## Quadriceps muscle metabolites in old versus young male C57BL/6J mice

Male C57BL/6J mice were bought at 2 or 17 months of age and allowed to acclimatize for a month. They were injected intraperitoneally with saline and killed three hours later. Quadriceps muscle was compared between old and young animals using a targeted negative-mode LC-MS/MS panel of polar metabolites.

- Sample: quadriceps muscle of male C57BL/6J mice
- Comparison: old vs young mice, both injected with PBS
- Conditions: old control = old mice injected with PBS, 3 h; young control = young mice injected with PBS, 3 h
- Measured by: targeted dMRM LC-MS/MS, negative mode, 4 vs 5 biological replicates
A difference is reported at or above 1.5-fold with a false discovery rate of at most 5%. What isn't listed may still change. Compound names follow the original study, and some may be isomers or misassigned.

Of 89 compounds tested, none was higher and 1 lower in “old control” than in “young control”.

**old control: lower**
Name	Fold change	Same direction in	q
trans-4-Hydroxyproline	2.4-fold	4/4	0.009

trans-4-Hydroxyproline is 2.4-fold lower in old muscle. This amino acid comes mainly from collagen turnover, and its lower level in old muscle agrees with its reported decline with age across many mouse organs.